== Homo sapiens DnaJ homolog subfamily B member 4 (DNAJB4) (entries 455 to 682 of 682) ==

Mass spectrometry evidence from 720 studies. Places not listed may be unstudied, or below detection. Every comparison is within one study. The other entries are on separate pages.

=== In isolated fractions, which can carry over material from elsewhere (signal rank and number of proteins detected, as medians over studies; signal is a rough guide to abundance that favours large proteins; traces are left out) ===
• cerebral cortex, synaptoneurosomes  no. 1600 of 5400 (1 study)
• cerebral cortex, microvessels  no. 1700 of 6100 (1 study)
• engineered vascular tissue, soluble extract  no. 2200 of 8100 (1 study)

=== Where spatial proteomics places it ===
• cytosol, including cytoskeleton  HCC827 cells, NCI-H322 cells
• cytosol  NCI-H2009 cells, HEK293 cells

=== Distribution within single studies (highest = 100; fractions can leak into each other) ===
• pleura cancer cell lines 100, thyroid cancer cells 60, kidney cancer cell lines 52, bone cancer cell lines 45, down to large intestine cancer cell lines 16
• BT-549 cells 100, HCC1569 cells 30, HCC1937 cells 26, HCC1187 cells 25, down to MCF7 cells 13
• BT-20 cells 100, HCC38 cells 87, MDA-MB-157 cells 71, CAL-51 cells 55, down to MCF7 cells 23
• BT-549 cells 100, HCC1937 cells 39, HCC2157 cells 37, MDA-MB-231 cells 35, down to MDA-MB-453 cells 20
• liver sinusoidal endothelial cells 100, hepatic stellate cells 41, hepatocytes 7
• foreskin fibroblasts 100, embryoid bodies 22, embryonic stem cells 19
• foreskin fibroblasts 100, embryoid bodies 31, embryonic stem cells 24
• ECRF24 cells 100, A-498 cells 64, ACHN cells 58, Caki-2 cells 23, down to Caki-1 cells 13
• RPMI-7951 cells 100, SK-MEL-3 cells 69, G-361 cells 40, SH-4 cells 39, down to A375 cells 23
• TANOUE cells 100, MOLT-4 cells 61, ALL-PO cells 59, RPMI-8402 cells 49, down to CCRF-HSB-2 cells 16
• iPSC-derived endothelial cells 100, HUVEC 43, induced pluripotent stem cells 4
• CAL-33 cells 100, SK-N-AS cells 52, HEK293T cells 40, Jurkat cells 23
• U2OS cells 100, HCT116 cells 88, RPE1 cells 73, HEK293T cells 28
• HuH-1 cells 100, SNU-387 cells 40, Huh7 cells 17, SNU-182 cells 17, down to HuH-6 cells 1
• LPS141 cells 100, NCI-H2030 cells 74, NCI-H1975 cells 51, K562 cells 37, down to Jurkat cells 11
• PANC-1 cells 100, SW1990 cells 41, AsPC-1 cells 22, HPAC cells 16, down to MIA PaCa-2 cells 12
• U2OS cells 100, A549 cells 68, GAMG cells 67, RKO cells 43, down to MCF7 cells 3
• HuH-1 cells 100, SNU-387 cells 39, Huh7 cells 17, SNU-182 cells 17, down to Huh-6 cells 1
• KURAMOCHI cells 100, ES-2 cells 72, SK-OV-3 cells 39, JHOC-5 cells 32, down to NIH:OVCAR-3 cells 18
• K562 cells 100, MOLM-16 cells 53, NOMO-1 cells 41
• BT-549 cells 100, MDA-MB-231 cells 39, MCF10A cells 16
• fractions of HEK293T cells: REEP5-positive ER membrane vesicles 100, microsomes 8, whole 2
• fractions of HEK293T cells: SEC61b-positive ER membrane vesicles 100, microsomes 30, whole 27
• fractions of MDA-MB-231 cells: small extracellular vesicles 100, blebbisomes 68, large extracellular vesicles 48, motile vesicles 33

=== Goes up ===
• auranofin vs untreated control, in human A375 melanoma cells: 2.6-fold (n=3)
• riboflavin-deficient vs 1 µM riboflavin medium, 96 h, in human A375 melanoma cells: 2.2-fold (n=5)
• riboflavin-deficient vs 1 µM riboflavin medium, 144 h, in human A375 melanoma cells: 1.7-fold (n=5)
• CR-1-31-B (10 nM, 36 h) vs DMSO, in human A375 melanoma cells: 1.9-fold (n=4)
• PR8 wild-type influenza A virus infection vs mock, in human A549 cells: 1.6-fold (n=6)
• NS1 G184R vs NS1 G184 virus (F103/M106 background), in human A549 cells: 3.4-fold (n=6)
• NS1 G184R vs NS1 G184 virus (dsRNA-binding mutant, F103/M106 background), in human A549 cells: 1.6-fold (n=6)
• TGS1 knockdown vs control shRNA, in human acute myeloid leukaemia cells: 1.8-fold (n=3)
• EBV infection (2 days) vs uninfected, in primary B cells isolated from human peripheral blood and cultured: 2.1-fold (n=3)
• EBV infection (4 days) vs uninfected, in primary B cells isolated from human peripheral blood and cultured: 1.8-fold (n=3)
• EBV infection (7 days) vs uninfected, in primary B cells isolated from human peripheral blood and cultured: 1.8-fold (n=3)
• EBV infection (14 days) vs uninfected, in primary B cells isolated from human peripheral blood and cultured: 2.2-fold (n=3)
• EBV infection (28 days) vs uninfected, in primary B cells isolated from human peripheral blood and cultured: 2.1-fold (n=3)
• 5 µM sodium arsenite (24 h) vs untreated, in human BEAS-2B bronchial epithelial cells: 2.3-fold (n=9)
• BT-549 triple-negative breast cancer cells vs non-tumorigenic MCF-10A cells, in human BT-549 breast cancer cells vs human MCF-10A breast epithelial cells: 6.4-fold (n=9)
• ancestral SARS-CoV-2 (7 days) vs UV-inactivated ancestral virus, in human Calu-3 lung adenocarcinoma cells: 1.4-fold (n=3)
• alpha variant SARS-CoV-2 (7 days) vs not infected, in human Calu-3 lung adenocarcinoma cells: 1.4-fold (n=3)
• PCM554 vs control, in human colon cancer epithelial cells in culture: 1.5-fold (n=3)
• luminespib vs DMSO, in CT5-3hTERT cancer-associated fibroblast spheroids: 1.9-fold (n=3)
• covalent PIN1 inhibitor CL41 vs DMSO, in cultured human cells: 2.2-fold (n=2)
• covalent PIN1 inhibitor CL71 vs DMSO, in cultured human cells: 2.2-fold (n=2)
• covalent PIN1 inhibitor CL74 vs DMSO, in cultured human cells: 1.7-fold (n=2)
• 30 days of differentiation vs undifferentiated stem cells, in human neocortex-derived neuroepithelial stem cell cultures: 2.7-fold (n=3)
• 60 days of differentiation vs undifferentiated stem cells, in human neocortex-derived neuroepithelial stem cell cultures: 2.5-fold (n=3)
• 90 days of differentiation vs undifferentiated stem cells, in human neocortex-derived neuroepithelial stem cell cultures: 3.5-fold (n=3)
• 120 days of differentiation vs undifferentiated stem cells, in human neocortex-derived neuroepithelial stem cell cultures: 7.2-fold (n=2)
• orthochromatic stage vs polychromatophilic stage, in FACS-sorted erythroid cells from in vitro differentiation of human CD34+ hematopoietic stem and progenitor cells: 1.7-fold (n=4)
• CDDO-Me vs untreated, in parental human NCI-H1299 lung adenocarcinoma cells: 1.7-fold (n=3)
• CDDO-Me vs untreated, in uninduced ZNF746 line, in human NCI-H1299 lung adenocarcinoma cells with doxycycline-inducible ZNF746: 1.6-fold (n=3)
• CDDO-Me vs no CDDO-Me, with doxycycline-induced ZNF746, in human NCI-H1299 lung adenocarcinoma cells with doxycycline-inducible ZNF746: 1.6-fold (n=3)
• gefitinib-resistant HCC827/GR vs parental HCC827, in human HCC827 lung adenocarcinoma cells: 1.7-fold (n=3)
• TGFB1 (10 ng/mL, 48 h) vs untreated, in human HCCLM3 hepatocellular carcinoma cells: 2.1-fold (n=3)
• BRG1 knockout after 8 months vs early time point, in human HCT116 colorectal cancer cells: 2.2-fold (n=2)
• auranofin vs untreated control, in human HCT116 colorectal carcinoma cells: 2.4-fold (n=3)
• auxin-induced UPF1 depletion (15 h) vs DMSO, in human HCT116 cells with auxin-inducible degron-tagged UPF1: 1.5-fold (n=5)
• auxin-induced UPF1 depletion (18 h) vs DMSO, in human HCT116 cells with auxin-inducible degron-tagged UPF1: 1.5-fold (n=5)
• auxin-induced UPF1 depletion (24 h) vs DMSO, in human HCT116 cells with auxin-inducible degron-tagged UPF1: 1.7-fold (n=4)
• CSC-enriched spheroids in serum-free 3D culture vs adherent parental cells in serum-containing medium, in human HCT116 colorectal cancer cells: 5.6-fold (n=3)
• COX6B1 knockout vs wild type, in human HEK293 cells: 1.9-fold (n=3)
• hypoxia (1% O2, 1 week) vs normoxia (21% O2), in human HEK293 wild-type cells: 1.5-fold (n=3)
• MLN4924 (2 µM, 24 h) vs DMSO, in human HEK293T cells: 2.1-fold (n=3)
• HBO1 overexpression vs empty vector, in human HEK293T cells: 1.8-fold (n=3)
• chronic heat stress 39 °C for 1 day vs 37 °C, wild type, in human HEK293T cells: 1.6-fold (n=3)
• chronic heat stress 39 °C for 4 days vs 37 °C, wild type, in human HEK293T cells: 2-fold (n=3)
• chronic heat stress 39 °C for 1 day vs 37 °C, Hsp90α knockout, in human HEK293T cells: 2.3-fold (n=3)
• chronic heat stress 39 °C for 4 days vs 37 °C, Hsp90α knockout, in human HEK293T cells: 3.9-fold (n=3); this study has 2 more such comparisons
• MLN4924 vs DMSO in complete medium, in human HEK293T cells: 1.5-fold (n=4)
• MG132 vs DMSO in cysteine-free medium, in human HEK293T cells: 1.8-fold (n=4)
• MLN4924 vs DMSO in cysteine-free medium, in human HEK293T cells: 1.9-fold (n=4)
• MG132 (from 2 h after infection) vs no MG132, in vaccinia virus infection at 12 h, in human HFFF-TERT fibroblasts: 1.4-fold (n=3)
• MVA infection (18 h) vs mock-infected, in human HFFF-TERT telomerase-immortalised foreskin fibroblasts: 1.3-fold (n=2)
• MVA infection with cytosine arabinoside (18 h) vs mock-infected, in human HFFF-TERT telomerase-immortalised foreskin fibroblasts: 2.6-fold (n=2)
• elesclomol with CuCl2 vs vehicle (DMSO), in human HT-1080 fibrosarcoma cells: 3.1-fold (n=3)
• RSL3 vs vehicle (DMSO), in human HT-1080 fibrosarcoma cells: 1.3-fold (n=3)
• 25 µM mitragynine (24 h) vs DMSO vehicle, in human HT-29 colorectal adenocarcinoma cells: 1.9-fold (n=5)
• 50 µM mitragynine (24 h) vs DMSO vehicle, in human HT-29 colorectal adenocarcinoma cells: 2.5-fold (n=5)
• ionizing radiation-induced senescence vs proliferating cells, in human hTERT RPE-1 retinal pigment epithelial cells: 5.5-fold (n=4)
• SARS-CoV infection (24 h) vs mock, in human Huh7 hepatoma cells: 1.5-fold (n=3)
• day 7 vs day 0 of differentiation, in human imBMEP-A immortalized bone marrow erythroid progenitor cells: 2.4-fold (n=8)
• DMAG-17 (3 days) vs untreated, in proliferative early-passage human IMR90 lung fibroblasts: 2.5-fold (n=3)
• serum starvation (0.01% FBS, 1 day) vs complete medium, in proliferative early-passage human IMR90 lung fibroblasts: 1.6-fold (n=3)
• Ngn2-induced neurons (18 days) vs hiPSCs, in human hiPSC-derived Ngn2-induced neurons vs human hiPSCs: 2.9-fold (n=2)
• differentiation time point 10 vs time point 1, in human iPSC-derived NGN2-induced glutamatergic neurons: 3.9-fold (n=2)
• day 1 vs day 0 of neuronal differentiation, in H9 human embryonic stem cells differentiating into induced neurons by NGN2 induction: 3.8-fold (n=2)
• day 2 vs day 0 of neuronal differentiation, in H9 human embryonic stem cells differentiating into induced neurons by NGN2 induction: 3.8-fold (n=2)
• day 4 vs day 0 of neuronal differentiation, in H9 human embryonic stem cells differentiating into induced neurons by NGN2 induction: 3.5-fold (n=2)
• day 6 vs day 0 of neuronal differentiation, in H9 human embryonic stem cells differentiating into induced neurons by NGN2 induction: 3-fold (n=2); this study has 3 more such comparisons
• day 7 of neuronal induction vs undifferentiated iPSCs, in human iPSC-derived cells carrying doxycycline-inducible NGN2, cultured feeder-free: 1.9-fold (n=3)
• day 14 of neuronal induction vs undifferentiated iPSCs, in human iPSC-derived cells carrying doxycycline-inducible NGN2, cultured feeder-free: 2.1-fold (n=3)
• pro-fibrotic conditions (no bFGF, higher seeding density) vs control (bFGF), in decellularized extracellular matrix deposited by iPSC-derived cardiac fibroblasts: 2.1-fold (n=3)
• day 60 vs day 5 of maturation, wild type, in human iPSC-derived cardiomyocytes: 4.2-fold (n=3)
• day 60 vs day 5 of maturation, cTnC D65A mutant, in human iPSC-derived cardiomyocytes: 6.9-fold (n=3)
• iPSC-derived endothelial cells (day 21) vs undifferentiated iPSCs, in human iPSC-derived endothelial cells vs human induced pluripotent stem cells: 22-fold (n=3)
• day 3 of neuronal differentiation vs undifferentiated iPSCs, in human KOLF2.1J iPSCs differentiated into neurons in culture: 1.9-fold (n=5)
• apical-out suspension culture vs Matrigel culture, both in differentiation medium for 6 days, in human jejunal enteroids derived from adult stem cells: 3.2-fold (n=4)
• ATP6V1E1 knockdown vs non-targeting control, in lysosomes isolated by Lyso-IP from human K562 CRISPRi cells (total lysosomal extract): 1.5-fold (n=3)
• LIN28A overexpression vs empty vector, in human K562 cells stably transduced with a lentiviral vector: 1.4-fold (n=3)
• 10-fold excess cysteine vs complete medium (24 h), in human K562 cells: 2.4-fold (n=4)
• 25% cell-free amniotic fluid vs serum-free medium alone, in human LX2 hepatic stellate cells: 1.6-fold (n=3)
• 25% cell-free amniotic fluid vs none, both with TGFb, in human LX2 hepatic stellate cells: 1.8-fold (n=3)
• TGF-β1 (10 days) vs untreated, in human MCF10A cells: 1.8-fold (n=2)
• MDA-MB-231 triple-negative breast cancer cells vs non-tumorigenic MCF-10A cells, in human MDA-MB-231 breast cancer cells vs human MCF-10A breast epithelial cells: 2.3-fold (n=9)
• PMA (96 h) vs untreated, in human MO3.13 oligodendroglial cell line: 1.7-fold (n=3)
• PMA vs untreated, in human MO3.13 oligodendroglial cell line: 1.6-fold (n=3)
• EZH2 inhibitor vs DMSO, in human OCI-Ly7 diffuse large B cell lymphoma cells: 1.9-fold (n=4)
• DOT1L inhibitor vs DMSO, in human OCI-Ly8 diffuse large B cell lymphoma cells: 1.6-fold (n=4)
• 3 nM carfilzomib (16 h) vs DMSO, in human OPM2 multiple myeloma cells: 1.5-fold (n=3)
• vvDD-IL15 vaccinia virus infection vs mock, in human PANC-1 pancreatic carcinoma cells: 1.3-fold (n=4)
• vvDD-IL2 vaccinia virus infection vs mock, in human PANC-1 pancreatic carcinoma cells: 1.4-fold (n=4)
• sotorasib (3 days) vs DMSO, in human pancreatic ductal adenocarcinoma cells: 1.6-fold (n=3)
• JWJ-01-306 (3 days) vs DMSO, in human pancreatic ductal adenocarcinoma cells: 1.6-fold (n=3)
• sotorasib (5 days) vs DMSO, in human pancreatic ductal adenocarcinoma cells: 1.6-fold (n=3)
• JWJ-01-306 (5 days) vs DMSO, in human pancreatic ductal adenocarcinoma cells: 2-fold (n=3)
• STAU1 knockdown vs control, in human RD embryonal rhabdomyosarcoma cells: 2.3-fold (n=3)
• blood frozen at -80 °C for 21 days vs fresh, ultracentrifuged vesicles, in erythrocyte membrane vesicles from human donor erythrocytes, purified by ultracentrifugation on a citrate cushion: quantified only in purified EMVs, frozen (n=3)
• day 8 vs day 0 of neuronal induction, 2D culture, in human ReNcell neural stem cells differentiated into neurons: 1.4-fold (n=2)
• day 3 vs day 0 of neuronal induction, 3D culture, in human ReNcell neural stem cells differentiated into neurons: 1.6-fold (n=2)
• day 8 vs day 0 of neuronal induction, 3D culture, in human ReNcell neural stem cells differentiated into neurons: 1.6-fold (n=2)
• day 18 vs day 0 of neuronal induction, 3D culture, in human ReNcell neural stem cells differentiated into neurons: 1.8-fold (n=2)
• 12 h after enzymatic dissociation vs undissociated monolayer, in human induced pluripotent stem cell-derived retinal pigment epithelium monolayers: 1.7-fold (n=3)
• 48 h after enzymatic dissociation vs undissociated monolayer, in human induced pluripotent stem cell-derived retinal pigment epithelium monolayers: 1.5-fold (n=3)
• palbociclib 6 days vs 2 days, in human RPE1 cells arrested in G1 with palbociclib: 1.6-fold (n=3)
• palbociclib alone (enlarged) vs palbociclib plus Torin1 for 6 days, in human RPE1 cells arrested in G1 with palbociclib: 1.9-fold (n=3)
• CTCF degradation by IAA (48 h) vs untreated, in human SEM B-cell acute lymphoblastic leukemia cells carrying an auxin-inducible degron on CTCF: 1.3-fold (n=3)
• 10 µM TBBPA vs DMSO (8 days), in in vitro differentiated human SGBS adipocytes: 1.6-fold (n=4)
• CDDO-Me vs untreated, in parental human SH-SY5Y neuroblastoma cells: 1.7-fold (n=3)
• CDDO-Me vs no CDDO-Me, with doxycycline-induced ZNF746, in human SH-SY5Y neuroblastoma cells with doxycycline-inducible ZNF746: 1.7-fold (n=3)
• FT671 vs DMSO, undifferentiated, in human SH-SY5Y neuroblastoma cells: 4-fold (n=3)
• differentiation for 10 days vs undifferentiated, wild type, in human SH-SY5Y neuroblastoma cells: 2.4-fold (n=3)
• 10-fold excess cysteine vs complete medium (24 h), in human SKBR3 cells: 2-fold (n=3)
• acidic pH 6.4 vs pH 7.4, both in hypoxia, in human SW1222 colorectal cancer cells: 2-fold (n=3)
• MVA infection (4 h) vs mock-infected (4 h), in PMA-differentiated human THP-1 macrophages: 2.3-fold (n=2)
• MVA infection (12 h) vs mock-infected (12 h), in PMA-differentiated human THP-1 macrophages: 9.7-fold (n=2)
• MVA infection with cytosine arabinoside (12 h) vs mock-infected (12 h), in PMA-differentiated human THP-1 macrophages: 11-fold (n=2)
• olaparib vs DMSO, both ARH3 knockout with 90 min H2O2, in chromatin fraction of human U2OS ARH3 knockout cells: 1.9-fold (n=4)
• H2O2 (60 min) vs untreated, in chromatin fraction of human U2OS cells: 1.8-fold (n=4)
• EL133 vs DMSO, in human U2OS cells: 1.7-fold (n=4)
• Bardoxolone vs DMSO, in human U2OS cells: 1.6-fold (n=4)
• 1 nM R1881 for 28 h vs DMSO, in human VCaP prostate cancer cells after 2 days in hormone-deprived medium: 1.6-fold (n=3)
• 100 mM ethanol for 48 h vs untreated, in human VL-17A cells (HepG2 derivative overexpressing alcohol dehydrogenase and CYP2E1): 1.6-fold (n=5)

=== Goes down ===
• 6 Gy irradiation (48 h) vs untreated, in PBRM1 knockout cells, in human 1BR3-hTERT immortalized fibroblasts: 1.4-fold (n=2)
• Y-39983 ROCK inhibitor (1 µM, 48 h) vs vehicle control, in human ARPE-19 retinal pigment epithelial cells: 1.9-fold (n=3)
• osteogenic induction for 14 days vs growth medium (day 0), mock control cells, in human ASC/TERT1 adipose-derived mesenchymal stem cells carrying an empty vector: 1.8-fold (n=3)
• osteogenic induction for 14 days vs growth medium (day 0), control shRNA cells, in human ASC/TERT1 adipose-derived mesenchymal stem cells carrying a control shRNA vector: 2.1-fold (n=3)
• SARS-CoV-2 infection vs mock, in primary human brain astrocytes cultured from healthy cortical tissue: 1.4-fold (n=3)
• HIV-1 and SARS-CoV-2 co-infection vs mock, in primary human brain astrocytes cultured from healthy cortical tissue: 1.8-fold (n=3)
• development group (neonates and infants) vs children and adults, in brain microvessels isolated from post-mortem human cortex: 1.8-fold (n=10)
• colorectal cancer tumor vs adjacent normal tissue, in colon tissue from colorectal cancer patients: 1.7-fold (n=45)
• DRESS vs healthy skin, in pan-cytokeratin-positive keratinocytes laser-microdissected from FFPE skin biopsies of people: 1.6-fold (n=5)
• MG132 vs DMSO in complete medium, in human HEK293T cells: 1.6-fold (n=4)
• HCMV infection (48 h) vs mock, in wild-type cells, in human HFF-1 foreskin fibroblasts: 1.6-fold (n=4)
• HCMV infection (72 h) vs mock, in wild-type cells, in human HFF-1 foreskin fibroblasts: 1.6-fold (n=4)
• HCMV infection (48 h) vs mock, in ZAP knockout cells, in human HFF-1 foreskin fibroblasts: 2.1-fold (n=4)
• HCMV infection (72 h) vs mock, in ZAP knockout cells, in human HFF-1 foreskin fibroblasts: 2.1-fold (n=4)
• aneurysm tissue without thrombus vs control aorta, in infrarenal abdominal aorta tissue from human adults: 4.3-fold (n=5)
• lesional vs non-lesional skin of psoriasis patients, in laser-microdissected inner epidermis (excluding stratum corneum) of human skin biopsies: 1.5-fold (n=8)
• lesional psoriasis skin vs healthy control skin, in laser-microdissected inner epidermis (excluding stratum corneum) of human skin biopsies: 2.1-fold (n=8)
• day 7 of differentiation vs day 0 iPSCs, in human Ff-I01 iPSCs differentiated into hepatocyte-like cells in 2D culture: 1.4-fold (n=3)
• chronic BRAF-inhibitor resistant vs parental, both DMSO-treated, in human K029A melanoma cells: 2.4-fold (n=3)
• imatinib-resistant ImR vs parental K562, both drug-free, in human K562 chronic myeloid leukemia cells and their imatinib-resistant derivative ImR: 1.8-fold (n=4)
• differentiation day 1 (24 h) vs proliferating myoblasts (day -1), in immortalized human KM155C25 skeletal muscle satellite cells: 1.8-fold (n=3)
• differentiation day 2 (48 h) vs proliferating myoblasts (day -1), in immortalized human KM155C25 skeletal muscle satellite cells: 2.3-fold (n=3)
• differentiation day 3 (72 h) vs proliferating myoblasts (day -1), in immortalized human KM155C25 skeletal muscle satellite cells: 2.7-fold (n=3)
• differentiation day 4 (96 h) vs proliferating myoblasts (day -1), in immortalized human KM155C25 skeletal muscle satellite cells: 2.8-fold (n=3)
• MALAT1 knockdown vs negative control, in human LM3 hepatocellular carcinoma cells: 1.7-fold (n=3)
• LNCaP prostate cancer cells vs benign RWPE-1 cells, both in MEM, in human LNCaP prostate cancer cells vs human RWPE-1 benign prostate epithelial cells: 2.8-fold (n=3)
• TNF (24 h) vs untreated, in cultured human lung microvascular endothelial cells: 1.8-fold (n=3)
• differentiation medium vs proliferation medium, in immortalized human skeletal muscle cells (7304.1 line) in differentiation medium vs immortalized human skeletal muscle cells (7304.1 line) in proliferation medium: 1.7-fold (n=3)
• DNMT3L knockout vs wild type, in chromatin-enriched fraction of human H9 naive pluripotent stem cells: 2.3-fold (n=3)
• PC3 prostate cancer cells vs benign RWPE-1 cells, both in MEM, in human PC3 prostate cancer cells vs human RWPE-1 benign prostate epithelial cells: 2.2-fold (n=3)
• rosiglitazone vs DMSO (8 days), in in vitro differentiated human SGBS adipocytes: 1.7-fold (n=3)
• GPX1 shRNA knockdown vs non-targeting control shRNA, in human T-5H-FC#1 myxoid liposarcoma model cells transduced with lentiviral shRNA, grown as adherent monolayer cultures: 2.3-fold (n=3)
• hypospermatogenesis vs obstructive azoospermia with normal spermatogenesis, in formalin-fixed paraffin-embedded testis biopsies from men with azoospermia: 1.7-fold (n=9)
• 1 mM glyoxal (48 h) vs untreated, in primary human umbilical vein endothelial cells (HUVEC) cultured in vitro: 1.8-fold (n=4)
• fibroid vs myometrium, in uterine fibroid tissue from women undergoing surgery vs uterine myometrium tissue from women undergoing surgery for uterine fibroids: 1.3-fold (n=39)
• etoposide-resistant WERI-ETOR vs parental WERI-RB1, in human WERI-RB1 retinoblastoma cells: 1.5-fold (n=5)

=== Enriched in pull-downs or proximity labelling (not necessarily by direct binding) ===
• FLAG-PLIN5 pull-down vs FLAG-β-Gal pull-down, in anti-FLAG pull-downs from human AC16 cardiomyocytes: 4.4-fold (n=3)
• 3xFLAG-AMBRA1 pull-down vs 3xFLAG alone, both with pevonedistat, in anti-FLAG pull-downs from human BT-12 atypical teratoid rhabdoid tumor cells: quantified only in BT12 AMBRA1 inhibitor (n=5)
• 3xFLAG-AMBRA1 pull-down vs 3xFLAG alone, in anti-FLAG pull-downs from human BT-16 atypical teratoid rhabdoid tumor cells: 6.5-fold (n=5)
• 3xFLAG-AMBRA1 pull-down vs 3xFLAG alone, both with pevonedistat, in anti-FLAG pull-downs from human CHLA-266 atypical teratoid rhabdoid tumor cells: 6.8-fold (n=5)
• TurboID-KCNK3 pull-down vs YFP or empty-vector control, in streptavidin pull-downs of biotinylated proteins from human cells expressing TurboID constructs: quantified only in TurboID-KCNK3 (n=4)
• N-terminally tagged ATG13 pull-down vs HA-miniTURBO-GFP, in anti-HA affinity purifications from human cells stably expressing HA-tagged constructs: 7.3-fold (n=3)
• PARP10 pull-down vs control pull-down, in His-PARP10 pull-downs from human HCT116 cell lysate: 2.2-fold (n=4)
• FLAG-POLR3B wild type pull-down vs empty FLAG vector, both with riluzole, in anti-FLAG pull-downs from human HEK293 cells transfected with FLAG-tagged constructs: quantified only in WT riluzole (n=3)
• FLAG-POLR3B R103H pull-down vs empty FLAG vector, both with riluzole, in anti-FLAG pull-downs from human HEK293 cells transfected with FLAG-tagged constructs: quantified only in R103H riluzole (n=3)
• mature ISG15 bait vs eDHFR bait, both with interferon-α for 24 h, in anti-FLAG Virotrap particle pull-downs from human HEK293T cells: 2.6-fold (n=4)
• non-conjugatable ISG15 bait vs eDHFR bait, both with interferon-α for 24 h, in anti-FLAG Virotrap particle pull-downs from human HEK293T cells: 2.3-fold (n=4)
• ISG15 precursor bait vs eDHFR bait, both with interferon-α for 24 h, in anti-FLAG Virotrap particle pull-downs from human HEK293T cells: 2.4-fold (n=4)
• GFP-VPS4a pull-down vs GFP control pull-down, in anti-GFP pull-downs from human U2OS cells: quantified only in VPS4a bait (n=3)

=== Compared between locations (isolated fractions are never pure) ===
• heparin cation exchange peak vs protein extract, in guanidine-HCl extracts of thoracic aortic aneurysm tissue from patients: 7.8-fold higher (n=4)
• density fraction 4 (endo-lysosomal-enriched EVs) vs fraction 1 (plasma membrane-enriched EVs), in extracellular vesicles isolated by density gradient from postmortem brain tissue of individuals with Alzheimer's disease: 2.8-fold higher (n=8)
• density fraction 8 vs fraction 1, in extracellular vesicles isolated by density gradient from postmortem brain tissue of individuals with Alzheimer's disease: 4.7-fold higher (n=5)
• isolated cerebral vessels vs bulk cortical tissue, in cortical brain tissue of healthy adult humans: 1.8-fold lower (n=4)
• cultured fibroblasts vs cultured keratinocytes, in Homo sapiens: 21-fold higher (n=5)
• FOXJ1-positive vs FOXJ1-negative epithelium, in laser-microdissected epithelial cells from human fallopian tube lesions and high-grade serous carcinoma: 2-fold higher (n=25)
• fibroblasts vs iPSCs, in Homo sapiens: 2.2-fold higher (n=3)
• foreskin fibroblasts vs H9 embryonic stem cells, in Homo sapiens: 5.2-fold higher (n=3)
• foreskin fibroblasts vs HS980 embryonic stem cells, in Homo sapiens: 4.1-fold higher (n=3)
• HCT116 vs HCT15 cells, both with BSA vehicle, in Homo sapiens: 3.6-fold higher (n=6)
• microsomes vs cell lysate, in human HEK293T cells expressing cleavable epitope-tagged REEP5: 3.2-fold higher (n=3)
• hepatic stellate cells vs hepatocytes, in Homo sapiens: 6.2-fold higher (n=3)
• HepG2 cells vs PH5CH hepatocytes, in Homo sapiens: 1.6-fold lower (n=3)
• HUVECs vs iPSCs, in Homo sapiens: 9.7-fold higher (n=3)
• KURAMOCHI vs OVSAHO cells, in Homo sapiens: 4.8-fold higher (n=6)
• KURAMOCHI vs NIHOVCAR3 cells, in Homo sapiens: 4.8-fold higher (n=6)
• KURAMOCHI vs CAOV3 cells, in Homo sapiens: 3.2-fold higher (n=6)
• liver sinusoidal endothelial cells vs hepatocytes, in Homo sapiens: 14-fold higher (n=3)
• MoVes vs small EVs, in extracellular vesicles from human MDA-MB-231 breast cancer cells: 3-fold lower (n=3)
• islets vs exocrine tissue, non-pregnant, in Homo sapiens: 1.5-fold lower (n=6)
• RKO cells vs iPSCs, in Homo sapiens: 2.1-fold higher (n=3)
• extracellular vesicles vs whole cell lysate, in Homo sapiens trophectoderm stem cells: 1.7-fold lower (n=6)
• white matter vs cortex in control brain, in laser-microdissected formalin-fixed post-mortem human brain tissue: 3.4-fold lower (n=3)

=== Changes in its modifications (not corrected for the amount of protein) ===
• K35 acetylation (Q9UDY4): HDAC3 knockout with catalytically inactive HDAC3 vs wild type, in human HAP1 cells: 1.8-fold higher (n=3)
• S148 phosphorylation (Q9UDY4): CT45 siRNA vs control siRNA, untreated, in human 59M ovarian cancer cells: 1.8-fold lower (n=4)
• S248 phosphorylation (Q9UDY4): 10% serum (10 min) vs untreated, in human HepG2 cells: 3.4-fold lower (n=4)
• S38 phosphorylation (Q9UDY4): vvDD-IL2 vaccinia virus infection vs mock, in human PANC-1 pancreatic carcinoma cells: 1.4-fold higher (n=4)
• Y172 phosphorylation (Q9UDY4): regorafenib, selumetinib, vemurafenib and GDC-0994 combination vs vehicle, in human SW620 colorectal carcinoma cells: 2.7-fold lower (n=2)
• Y172 phosphotyrosine (Q9UDY4): pirtobrutinib vs DMSO in wild-type BTK cells, in human TMD8 lymphoma cells expressing BTK: 1.7-fold lower (n=2)
• Y172 phosphotyrosine (Q9UDY4): pirtobrutinib vs DMSO in BTK L528W cells, in human TMD8 lymphoma cells expressing BTK: 1.6-fold lower (n=3)